Title: PE O-36:3

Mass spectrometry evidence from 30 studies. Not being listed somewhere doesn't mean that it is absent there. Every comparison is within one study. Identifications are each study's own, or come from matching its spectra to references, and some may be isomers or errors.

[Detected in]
* blood plasma (Homo sapiens)  4 studies
* liver (Mus musculus)  2 studies
* blood serum (Mus musculus)  2 studies
* blood plasma (Rattus norvegicus)  2 studies
* duodenum (Canis lupus familiaris)  1 study
* ileum (Canis lupus familiaris)  1 study
* whole body (Haemonchus contortus)  1 study
* urine (Homo sapiens)  1 study
* bronchoalveolar lavage fluid (Homo sapiens)  1 study
* K562 cells (Homo sapiens)  1 study
* liver (Homo sapiens)  1 study
* hepatocytes (Homo sapiens)  1 study
* HCT116 cells (Homo sapiens)  1 study
* brain organoids (Homo sapiens)  1 study
* HEK293T cells (Homo sapiens)  1 study
* blood serum (Homo sapiens)  1 study
* MIA PaCa-2 cells (Homo sapiens)  1 study
* frontal cortex (Homo sapiens)  1 study
* juvenile whole animal (Metacarcinus magister)  1 study
* whole animal (Metacarcinus magister)  1 study
* adrenal gland (Mus musculus)  1 study
* cecal contents (Mus musculus)  1 study
* proximal small intestine (Mus musculus)  1 study
* distal small intestine (Mus musculus)  1 study
* peritoneal macrophages (Mus musculus)  1 study
* bone marrow-derived macrophages (Mus musculus)  1 study
* epididymal adipose tissue (Mus musculus)  1 study
* cerebral cortex (Mus musculus)  1 study
* skeletal muscle (Mus musculus)  1 study
* blood serum (Mus musculus with Toxoplasma gondii)  1 study
* brain (Mus musculus)  1 study
* spinal cord (Mus musculus)  1 study
* gastrocnemius muscle (Rattus norvegicus)  1 study

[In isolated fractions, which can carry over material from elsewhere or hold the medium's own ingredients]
* culture medium (Cricetulus griseus)  1 study
* frontal cortex, extracellular vesicles (Homo sapiens)  1 study
* skeletal muscle, mitochondria (Mus musculus)  1 study

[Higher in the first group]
* aged (112 weeks) vs young (8 weeks) — cerebral cortex of male C57BL/6J mice — 2× (n=5)
* aged (112 weeks) vs young (8 weeks) — femoral muscle of male C57BL/6J mice — 2× (n=5)

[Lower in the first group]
* Cre-positive (Myrf loss) vs Cre-negative, 6 weeks after tamoxifen — brain of Plp1-iCKO-Myrf mice — 1.6× (n=3)
* Cre-positive (Myrf loss) vs Cre-negative, 12 weeks after tamoxifen — brain of Plp1-iCKO-Myrf mice — 3× (n=5)
* Cre-positive (Myrf loss) vs Cre-negative, 18 weeks after tamoxifen — brain of Plp1-iCKO-Myrf mice — 2.6× (n=6)
* Cre-positive (Myrf loss) vs Cre-negative, 24 weeks after tamoxifen — brain of Plp1-iCKO-Myrf mice — 1.9× (n=4)
* Cre-positive (Myrf loss) vs Cre-negative, 12 weeks after tamoxifen — spinal cord of Plp1-iCKO-Myrf mice — 2.6× (n=5)
* Cre-positive (Myrf loss) vs Cre-negative, 18 weeks after tamoxifen — spinal cord of Plp1-iCKO-Myrf mice — 2.4× (n=8)
* Cre-positive (Myrf loss) vs Cre-negative, 24 weeks after tamoxifen — spinal cord of Plp1-iCKO-Myrf mice — 1.6× (n=3)